RTL1 – Retrotransposon-like protein 1 in Homo sapiens [A6NKG5]

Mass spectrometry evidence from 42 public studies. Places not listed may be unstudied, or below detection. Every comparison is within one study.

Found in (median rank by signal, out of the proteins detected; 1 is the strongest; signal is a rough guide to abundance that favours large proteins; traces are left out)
* SH-SY5Y cells | no. 330 of 7100 (14 studies, middle half 210 to 840)
* BT12 cells | no. 370 of 2400 (1 study)
* paraganglioma | no. 840 of 3500 (1 study)
* NBL-S cells | no. 970 of 3900 (1 study)
* differentiated SH-SY5Y cells | no. 620 of 1300 (1 study)
* CHME3 cells | no. 1300 of 3800 (1 study)
* lentoid bodies | no. 2300 of 8700 (1 study)
* iPSC-derived cardioids | no. 1700 of 4600 (1 study)
* NCI-H660 cells | no. 2800 of 9500 (1 study)
* K029A cells | no. 2400 of 6300 (1 study)
* SK-N-BE(2) cells | no. 2600 of 6800 (2 studies, 2500 to 2700)
* MAST109 cells | no. 3000 of 8700 (1 study)
* KCNR cells | no. 3100 of 8700 (1 study)
* Mast97 cells | no. 3100 of 8700 (1 study)
* SK-N-SH cells | no. 2100 of 3300 (1 study)
* midbrain organoids | no. 3100 of 6300 (1 study)
* BE(2)-C cells | no. 3000 of 5400 (2 studies, 2400 to 3700)
* SK-N-BE(2)-C cells | no. 3100 of 4700 (1 study)
* pancreatic duct-like organoids | no. 2900 of 4200 (1 study)
* cerebral organoids | no. 3900 of 6500 (2 studies, 2700 to 5100)
* substantia nigra | no. 3500 of 5200 (1 study)
* cancer cell lines | no. 4500 of 6600 (1 study)
* iPSC-derived dopaminergic neurons | no. 6100 of 8800 (1 study)

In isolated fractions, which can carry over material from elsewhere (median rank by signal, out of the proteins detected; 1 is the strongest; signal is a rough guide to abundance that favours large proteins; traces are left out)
* SH-SY5Y cells, mitochondria | no. 180 of 3000 (1 study)
* SH-SY5Y cells, cell surface | no. 460 of 2300 (1 study)
* Kelly cells, plasma membrane | no. 750 of 3400 (1 study)
* SH-SY5Y cells, plasma membrane | no. 980 of 4600 (1 study)
* neuroblastoma xenograft, plasma membrane | no. 1100 of 4400 (1 study)

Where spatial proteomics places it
* nucleus (UniProt gives membrane) | NCI-H727 cells

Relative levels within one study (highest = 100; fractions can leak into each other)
* SH-SY5Y cells 100, NBL-S cells 38

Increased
* embryoid body differentiation vs undifferentiated stem cells [embryoid bodies differentiated from human H9 embryonic stem cells vs human H9 embryonic stem cells]: 2.3× (n=3)
* day 3 of neuronal differentiation vs undifferentiated iPSCs [human KOLF2.1J iPSCs differentiated into neurons in culture]: 2.1× (n=5)
* day 7 of neuronal differentiation vs undifferentiated iPSCs [human KOLF2.1J iPSCs differentiated into neurons in culture]: 2.1× (n=5)
* day 10 of neuronal differentiation vs undifferentiated iPSCs [human KOLF2.1J iPSCs differentiated into neurons in culture]: 2.5× (n=5)
* day 14 of neuronal differentiation vs undifferentiated iPSCs [human KOLF2.1J iPSCs differentiated into neurons in culture]: 2.2× (n=5); this study has 2 more such comparisons
* chronic BRAF-inhibitor resistant vs parental, both DMSO-treated [human K029A melanoma cells]: 16× (n=3)

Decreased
* gefitinib-resistant HCC827/GR vs parental HCC827 [human HCC827 lung adenocarcinoma cells]: quantified only in HCC827 parental (n=3)
* pitavastatin (24 h) vs DMSO, in BRAF-inhibitor resistant cells [human K029A melanoma cells]: 1.3× (n=3)
* retinoic acid (7 days) vs vehicle [human SH-SY5Y neuroblastoma cells]: 16× (n=3)
* differentiated vs undifferentiated, wild type [human SH-SY5Y neuroblastoma cells]: 6.5× (n=3)
* heterozygous USP7 knockout vs wild type, undifferentiated [human SH-SY5Y neuroblastoma cells]: 1.6× (n=3)
* FT671 vs DMSO, undifferentiated [human SH-SY5Y neuroblastoma cells]: 2.1× (n=3)
* retinoic acid in 10% FBS for 6 days vs undifferentiated [human SH-SY5Y neuroblastoma cells]: 1.8× (n=3)
* retinoic acid in 3% FBS for 6 days vs undifferentiated [human SH-SY5Y neuroblastoma cells]: 1.5× (n=3)
* differentiation for 10 days vs undifferentiated, wild type [human SH-SY5Y neuroblastoma cells]: quantified only in WT undifferentiated (n=3)

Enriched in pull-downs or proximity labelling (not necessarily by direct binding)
* 3xFLAG-AMBRA1 pull-down vs 3xFLAG alone [anti-FLAG pull-downs from human BT-12 atypical teratoid rhabdoid tumor cells]: 2× (n=5)
* 3xFLAG-AMBRA1 pull-down vs 3xFLAG alone, both with pevonedistat [anti-FLAG pull-downs from human BT-12 atypical teratoid rhabdoid tumor cells]: 2× (n=5)